== TG 18:2_28:0 ==

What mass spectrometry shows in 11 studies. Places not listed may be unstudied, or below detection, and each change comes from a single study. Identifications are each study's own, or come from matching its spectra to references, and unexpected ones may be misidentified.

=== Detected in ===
- blood plasma (Homo sapiens)  4 studies
- blood serum (Homo sapiens)  1 study
- umbilical cord blood plasma (Homo sapiens)  1 study
- MCF-7 cells (Homo sapiens)  1 study
- T-47D cells (Homo sapiens)  1 study
- A549 cells (Homo sapiens)  1 study
- blood plasma (Mus musculus)  1 study
- liver (Mus musculus)  1 study

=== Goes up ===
- long-chain triglyceride ketogenic diet vs control diet, in plasma of mice bearing A375 human melanoma xenografts: 7.3× (n=11)
- LCT-MCT ketogenic diet vs control diet, in plasma of mice bearing A375 human melanoma xenografts: 23× (n=10)
- long-chain triglyceride ketogenic diet vs control diet, in plasma of mice bearing WM3000 human melanoma xenografts: 18× (n=12)
- LCT-MCT ketogenic diet vs control diet, in plasma of mice bearing WM3000 human melanoma xenografts: 62× (n=12); this study has 3 more such comparisons
- TLR2 ligand (48 h) vs no ligand, both preloaded with acetylated LDL, in bone marrow-derived macrophages from male C57BL/6J mice: 2.3× (n=4)
- TLR3 ligand (48 h) vs no ligand, both preloaded with acetylated LDL, in bone marrow-derived macrophages from male C57BL/6J mice: 11× (n=4)
- TLR4 ligand (48 h) vs no ligand, both preloaded with acetylated LDL, in bone marrow-derived macrophages from male C57BL/6J mice: 63× (n=4)
- TLR7 ligand (48 h) vs no ligand, both preloaded with acetylated LDL, in bone marrow-derived macrophages from male C57BL/6J mice: 31× (n=4)
- TLR9 ligand (48 h) vs no ligand, both preloaded with acetylated LDL, in bone marrow-derived macrophages from male C57BL/6J mice: 4.5× (n=4)
- giredestrant (1 nM, 7 days) vs DMSO, in human MCF-7 breast cancer cells: 1.6× (n=4)
- giredestrant plus palbociclib (7 days) vs DMSO, in human MCF-7 breast cancer cells: 3.4× (n=4)

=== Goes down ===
- chronic 10% CCl4 vs olive oil control, in liver of adult male mice: 3.8× (n=6)